**CFL2 (Cofilin 2) in Canis lupus**

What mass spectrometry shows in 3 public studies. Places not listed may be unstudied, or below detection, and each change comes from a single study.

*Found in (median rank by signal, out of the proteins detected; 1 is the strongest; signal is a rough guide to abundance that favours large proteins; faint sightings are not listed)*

endothelial colony-forming cells	#57 of 7200 (1 study)

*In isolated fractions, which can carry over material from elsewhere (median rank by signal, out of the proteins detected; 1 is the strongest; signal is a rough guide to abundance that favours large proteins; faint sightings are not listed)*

jejunum, mucus	#39 of 3500 (1 study)
ileum, mucus	#54 of 3100 (1 study)
proximal colon, mucus	#64 of 3200 (1 study)
duodenum, mucus	#70 of 3300 (1 study)
distal colon, mucus	#100 of 3600 (1 study)
cecum, mucus	#120 of 2700 (1 study)
dog uterine stromal cells, extracellular vesicles	#160 of 2200 (1 study)